# Arabidopsis thaliana At2g20490 H/ACA ribonucleoprotein complex subunit 3-like protein

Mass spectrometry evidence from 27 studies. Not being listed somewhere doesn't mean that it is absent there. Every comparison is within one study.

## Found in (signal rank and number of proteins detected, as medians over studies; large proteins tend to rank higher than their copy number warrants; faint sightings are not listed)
- cell suspension culture; rank 1100 of 4800 (1 study)
- cultured cells; rank 910 of 3500 (3 studies, 520 to 1400)
- embryo; rank 760 of 1900 (1 study)
- whole plant; rank 2100 of 5600 (4 studies, 1100 to 3100)
- seedling; rank 2100 of 4900 (7 studies, 850 to 4000)
- leaf; rank 1800 of 3100 (2 studies, 1700 to 1900)
- seed; rank 4000 of 7800 (1 study)

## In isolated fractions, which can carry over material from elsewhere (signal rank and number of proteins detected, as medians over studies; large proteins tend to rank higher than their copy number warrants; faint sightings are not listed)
- leaf, thylakoid membranes; rank 340 of 2000 (1 study)
- leaf nuclei, nuclear extract; rank 400 of 1600 (1 study)
- root, plasma membrane; rank 850 of 4800 (1 study)

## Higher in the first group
- phosphate vs phosphite, in Arabidopsis thaliana suspension cell cultures: 1.5-fold (n=4)
- cold (5 °C, 7 days) in the dark vs 20 °C at standard light, both with dexamethasone, in leaves of hydroponically grown Arabidopsis thaliana plants carrying dexamethasone-inducible Agrobacterium ipt (DEX:IPT): 2.6-fold

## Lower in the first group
- Cvi-0 vs Col-0, imbibed seeds, monosomal fraction, in seeds of Arabidopsis thaliana accession Cvi-0 vs seeds of Arabidopsis thaliana accession Col-0: 2.7-fold (n=3)
- nitrogen starvation vs control with nitrogen, in Arabidopsis thaliana Col-0 plants: 7.1-fold (n=4)
- nitrogen starvation vs control with nitrogen, in atg5 knockout, in Arabidopsis thaliana plants: 5.5-fold (n=4)
- nitrogen starvation vs control with nitrogen, in atg7 knockout, in Arabidopsis thaliana plants: 3.8-fold (n=4)
- nitrogen starvation vs control with nitrogen, in atg8 nine-gene mutant, in Arabidopsis thaliana plants: 5.3-fold (n=4)

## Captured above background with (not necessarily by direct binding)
- SPL-GFP anti-GFP pull-down vs input, in anti-GFP pull-downs from nuclear extracts of induced inflorescences of Arabidopsis thaliana pSPL:SPL-GFP pAP1:AP1-GR ap1 cal plants at 9 days after induction vs nuclear extracts of induced inflorescences of Arabidopsis thaliana pSPL:SPL-GFP pAP1:AP1-GR ap1 cal plants at 9 days after induction: 2900-fold (n=4)
- ACINUS-TurboID vs TurboID-YFP control, in streptavidin pull-downs from 10-day-old Arabidopsis thaliana seedlings: 19-fold (n=3)
- SR45-TurboID vs TurboID-YFP control, in streptavidin pull-downs from 10-day-old Arabidopsis thaliana seedlings: 8-fold (n=3)
- TurboID-ROP6 pull-down vs TurboID-YFP alone, both IAA-treated, in streptavidin pull-downs from 7-day-old Arabidopsis thaliana seedlings expressing TurboID-Venus-ROP6 vs streptavidin pull-downs from 7-day-old Arabidopsis thaliana seedlings expressing TurboID-YFP: 4.9-fold (n=3)